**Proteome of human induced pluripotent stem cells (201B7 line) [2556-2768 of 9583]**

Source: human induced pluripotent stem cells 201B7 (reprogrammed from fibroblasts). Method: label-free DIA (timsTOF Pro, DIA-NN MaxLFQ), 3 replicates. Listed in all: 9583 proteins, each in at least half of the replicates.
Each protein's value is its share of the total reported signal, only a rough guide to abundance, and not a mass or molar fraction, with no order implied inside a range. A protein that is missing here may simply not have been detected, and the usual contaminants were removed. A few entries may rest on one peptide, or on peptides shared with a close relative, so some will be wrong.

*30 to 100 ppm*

| gene | protein |
| --- | --- |
| AARS2 | Alanine--tRNA ligase, mitochondrial |
| ACSBG2 | Long-chain-fatty-acid--CoA ligase ACSBG2 |
| ACTR10 | Actin-related protein 10 |
| ADGRA3 | Adhesion G protein-coupled receptor A3 |
| ADK | Adenosine kinase |
| ALG11 | GDP-Man:Man(3)GlcNAc(2)-PP-Dol alpha-1,2-mannosyltransferase |
| AMPD2 | AMP deaminase 2 |
| ANAPC4 | Anaphase-promoting complex subunit 4 |
| ARFGAP2 | ADP-ribosylation factor GTPase-activating protein 2 |
| ARGLU1 | Arginine and glutamate-rich protein 1 |
| ARHGEF16 | Rho guanine nucleotide exchange factor 16 |
| ARHGEF7 | Rho guanine nucleotide exchange factor 7 |
| ARMCX1 | Armadillo repeat-containing X-linked protein 1 |
| ARRB2 | Beta-arrestin-2 |
| ATF7IP | Activating transcription factor 7-interacting protein 1 |
| ATG7 | Ubiquitin-like modifier-activating enzyme ATG7 |
| ATOX1 | Copper transport protein ATOX1 |
| ATP5MF | ATP synthase F(0) complex subunit f, mitochondrial |
| ATP6V1H | V-type proton ATPase subunit H |
| BBLN | Bublin coiled-coil protein |
| BCAR1 | Breast cancer anti-estrogen resistance protein 1 |
| BNIP1 | Vesicle transport protein SEC20 |
| BRD2 | Bromodomain-containing protein 2 |
| CC2D1A | Coiled-coil and C2 domain-containing protein 1A |
| CCDC71 | Coiled-coil domain-containing protein 71 |
| CCNB1 | G2/mitotic-specific cyclin-B1 |
| CD59 | CD59 glycoprotein |
| CDC16 | Cell division cycle protein 16 homolog |
| CDCA7L | Cell division cycle-associated 7-like protein |
| CDK5RAP3 | CDK5 regulatory subunit-associated protein 3 |
| CDKAL1 | Threonylcarbamoyladenosine tRNA methylthiotransferase |
| CERT1 | Ceramide transfer protein |
| CFHR5 | Complement factor H-related protein 5 |
| CHCHD2 | Coiled-coil-helix-coiled-coil-helix domain-containing protein 2 |
| CHEK1 | Serine/threonine-protein kinase Chk1 |
| CLN6 | Ceroid-lipofuscinosis neuronal protein 6 |
| CLPB | Mitochondrial disaggregase |
| CMBL | Carboxymethylenebutenolidase homolog |
| CMSS1 | Protein CMSS1 |
| CMTR1 | Cap-specific mRNA (nucleoside-2'-O-)-methyltransferase 1 |
| COX8A | Cytochrome c oxidase subunit 8A, mitochondrial |
| CRBN | Protein cereblon |
| CROCC | Rootletin |
| CTSA | Lysosomal protective protein |
| DAG1 | Dystroglycan 1 |
| DDRGK1 | DDRGK domain-containing protein 1 |
| DHX16 | Pre-mRNA-splicing factor ATP-dependent RNA helicase DHX16 |
| DHX37 | Probable ATP-dependent RNA helicase DHX37 |
| DNAJC17 | DnaJ homolog subfamily C member 17 |
| DNAJC19 | Mitochondrial import inner membrane translocase subunit TIM14 |
| DNASE2 | Deoxyribonuclease-2-alpha |
| DOC2B | Double C2-like domain-containing protein beta |
| DUSP23 | Dual specificity protein phosphatase 23 |
| EHD4 | EH domain-containing protein 4 |
| EMC1 | ER membrane protein complex subunit 1 |
| EPB41L2 | Band 4.1-like protein 2 |
| FANCD2 | Fanconi anemia group D2 protein |
| FHL2 | Four and a half LIM domains protein 2 |
| FKBP11 | Peptidyl-prolyl cis-trans isomerase FKBP11 |
| FNTB | Protein farnesyltransferase subunit beta |
| FTL | Ferritin light chain |
| GATAD2B | Transcriptional repressor p66-beta |
| GLA | Alpha-galactosidase A |
| GNAQ | Guanine nucleotide-binding protein G(q) subunit alpha |
| GNL3L | Guanine nucleotide-binding protein-like 3-like protein |
| GPAA1 | GPI-anchor transamidase component GPAA1 |
| GPATCH4 | G patch domain-containing protein 4 |
| GPHN | Gephyrin |
| GPKOW | G-patch domain and KOW motifs-containing protein |
| GRN | Progranulin |
| GSKIP | GSK3B-interacting protein |
| GSPT2 | Eukaryotic peptide chain release factor GTP-binding subunit ERF3B |
| HDHD5 | Haloacid dehalogenase-like hydrolase domain-containing 5 |
| HGH1 | Protein HGH1 homolog |
| HLA-C | HLA class I histocompatibility antigen, C alpha chain |
| HSD17B7 | 3-keto-steroid reductase/17-beta-hydroxysteroid dehydrogenase 7 |
| INF2 | Inverted formin-2 |
| ISG15 | Ubiquitin-like protein ISG15 |
| ITSN1 | Intersectin-1 |
| JPT1 | Jupiter microtubule associated homolog 1 |
| JTB | Protein JTB |
| KIF20A | Kinesin-like protein KIF20A |
| KPNA1 | Importin subunit alpha-5 |
| KRR1 | KRR1 small subunit processome component homolog |
| L2HGDH | L-2-hydroxyglutarate dehydrogenase, mitochondrial |
| LAMB2 | Laminin subunit beta-2 |
| LARP4B | La-related protein 4B |
| LDB1 | LIM domain-binding protein 1 |
| LIMD2 | LIM domain-containing protein 2 |
| LPCAT3 | Lysophospholipid acyltransferase 5 |
| LSM14A | Protein LSM14 homolog A |
| LUZP1 | Leucine zipper protein 1 |
| MACROH2A2 | Core histone macro-H2A.2 |
| MAPK8 | Mitogen-activated protein kinase 8 |
| MBOAT7 | Membrane-bound acylglycerophosphatidylinositol O-acyltransferase MBOAT7 |
| MEX3A | RNA-binding protein MEX3A |
| MIPEP | Mitochondrial intermediate peptidase |
| MKI67 | Proliferation marker protein Ki-67 |
| MMP15 | Matrix metalloproteinase-15 |
| MPHOSPH10 | U3 small nucleolar ribonucleoprotein protein MPP10 |
| MPI | Mannose-6-phosphate isomerase |
| MRPL20 | Large ribosomal subunit protein bL20m |
| MRPL47 | Large ribosomal subunit protein uL29m |
| MRPS12 | Small ribosomal subunit protein uS12m |
| MRPS25 | Small ribosomal subunit protein mS25 |
| MRPS31 | Small ribosomal subunit protein mS31 |
| MRPS7 | Small ribosomal subunit protein uS7m |
| MT-ND4 | NADH-ubiquinone oxidoreductase chain 4 |
| MVB12A | Multivesicular body subunit 12A |
| NCAPG2 | Condensin-2 complex subunit G2 |
| NDUFC2 | NADH dehydrogenase [ubiquinone] 1 subunit C2 |
| NDUFS5 | NADH dehydrogenase [ubiquinone] iron-sulfur protein 5 |
| NDUFS6 | NADH dehydrogenase [ubiquinone] iron-sulfur protein 6, mitochondrial |
| NDUFV3 | NADH dehydrogenase [ubiquinone] flavoprotein 3, mitochondrial |
| NECAP2 | Adaptin ear-binding coat-associated protein 2 |
| NEK9 | Serine/threonine-protein kinase Nek9 |
| NELFCD | Negative elongation factor C/D |
| NGDN | Neuroguidin |
| NOC4L | Nucleolar complex protein 4 homolog |
| NPTN | Neuroplastin |
| NT5C | 5'(3')-deoxyribonucleotidase, cytosolic type |
| NUBP1 | Cytosolic Fe-S cluster assembly factor NUBP1 |
| NUDT12 | NAD-capped RNA hydrolase NUDT12 |
| NUDT3 | Diphosphoinositol polyphosphate phosphohydrolase 1 |
| NUFIP2 | FMR1-interacting protein NUFIP2 |
| NUP58 | Nucleoporin p58/p45 |
| NVL | Nuclear valosin-containing protein-like |
| OCRL | Inositol polyphosphate 5-phosphatase OCRL |
| OTUD4 | OTU domain-containing protein 4 |
| PARN | Poly(A)-specific ribonuclease PARN |
| PDHX | Pyruvate dehydrogenase protein X component, mitochondrial |
| PDLIM7 | PDZ and LIM domain protein 7 |
| PEX14 | Peroxisomal membrane protein PEX14 |
| PGM1 | Phosphoglucomutase-1 |
| PIGK | GPI-anchor transamidase |
| PIH1D1 | PIH1 domain-containing protein 1 |
| PIK3C2A | Phosphatidylinositol 4-phosphate 3-kinase C2 domain-containing subunit alpha |
| PLK1 | Serine/threonine-protein kinase PLK1 |
| PLOD3 | Multifunctional procollagen lysine hydroxylase and glycosyltransferase LH3 |
| PLPP3 | Phospholipid phosphatase 3 |
| POLR2D | DNA-directed RNA polymerase II subunit RPB4 |
| POLR2G | DNA-directed RNA polymerase II subunit RPB7 |
| POP1 | Ribonucleases P/MRP protein subunit POP1 |
| POU2F1 | POU domain, class 2, transcription factor 1 |
| PPA2 | Inorganic pyrophosphatase 2, mitochondrial |
| PPIH | Peptidyl-prolyl cis-trans isomerase H |
| PRAF2 | PRA1 family protein 2 |
| PRKD2 | Serine/threonine-protein kinase D2 |
| PRRC2A | Protein PRRC2A |
| PSRC1 | Proline/serine-rich coiled-coil protein 1 |
| PTPN12 | Tyrosine-protein phosphatase non-receptor type 12 |
| PXDN | Peroxidasin homolog |
| RABGEF1 | Rab5 GDP/GTP exchange factor |
| RAD23A | UV excision repair protein RAD23 homolog A |
| RAP2B | Ras-related protein Rap-2b |
| RBM34 | RNA-binding protein 34 |
| RBPMS | RNA-binding protein with multiple splicing |
| RECQL | ATP-dependent DNA helicase Q1 |
| RHBDD2 | Rhomboid domain-containing protein 2 |
| RMDN1 | Regulator of microtubule dynamics protein 1 |
| RMDN3 | Regulator of microtubule dynamics protein 3 |
| RMI2 | RecQ-mediated genome instability protein 2 |
| RNF2 | E3 ubiquitin-protein ligase RING2 |
| RPP40 | Ribonuclease P protein subunit p40 |
| RPRD2 | Regulation of nuclear pre-mRNA domain-containing protein 2 |
| SCP2 | Sterol carrier protein 2 |
| SEC24B | Protein transport protein Sec24B |
| SKA3 | Spindle and kinetochore-associated protein 3 |
| SLC7A1 | High affinity cationic amino acid transporter 1 |
| SPRYD4 | SPRY domain-containing protein 4 |
| SPTLC2 | Serine palmitoyltransferase 2 |
| SRCAP | Helicase SRCAP |
| SRP19 | Signal recognition particle 19 kDa protein |
| STAG2 | Cohesin subunit SA-2 |
| STK24 | Serine/threonine-protein kinase 24 |
| STK39 | STE20/SPS1-related proline-alanine-rich protein kinase |
| SURF1 | Surfeit locus protein 1 |
| SYNGR1 | Synaptogyrin-1 |
| SYNGR2 | Synaptogyrin-2 |
| SYNJ2BP | Synaptojanin-2-binding protein |
| TARS3 | Threonine--tRNA ligase 2, cytoplasmic |
| TBC1D23 | TBC1 domain family member 23 |
| TDP2 | Tyrosyl-DNA phosphodiesterase 2 |
| TIMM17B | Mitochondrial import inner membrane translocase subunit Tim17-B |
| TIMM9 | Mitochondrial import inner membrane translocase subunit Tim9 |
| TIMMDC1 | Complex I assembly factor TIMMDC1, mitochondrial |
| TMEM14C | Transmembrane protein 14C |
| TMTC3 | Protein O-mannosyl-transferase TMTC3 |
| TMX2 | Thioredoxin-related transmembrane protein 2 |
| TRMT1L | tRNA (guanine(27)-N(2))-dimethyltransferase |
| TRMT5 | tRNA (guanine(37)-N(1))-methyltransferase |
| TTF1 | Transcription termination factor 1 |
| UBAP1 | Ubiquitin-associated protein 1 |
| UBL4A | Ubiquitin-like protein 4A |
| UBQLN2 | Ubiquilin-2 |
| UBQLN4 | Ubiquilin-4 |
| UFC1 | Ubiquitin-fold modifier-conjugating enzyme 1 |
| UQCR11 | Cytochrome b-c1 complex subunit 10 |
| USP48 | Ubiquitin carboxyl-terminal hydrolase 48 |
| VAC14 | Protein VAC14 homolog |
| VTI1B | Vesicle transport through interaction with t-SNAREs homolog 1B |
| WDFY1 | WD repeat and FYVE domain-containing protein 1 |
| WDR11 | WD repeat-containing protein 11 |
| WDR44 | WD repeat-containing protein 44 |
| WDR54 | WD repeat-containing protein 54 |
| WDR59 | GATOR2 complex protein WDR59 |
| ZC3H18 | Zinc finger CCCH domain-containing protein 18 |
| ZFAND6 | AN1-type zinc finger protein 6 |
| ZNF281 | Zinc finger protein 281 |
| ZNF512 | Zinc finger protein 512 |
| ZNF532 | Zinc finger protein 532 |
| ZNF706 | Zinc finger protein 706 |
| ZNRD2 | Protein ZNRD2 |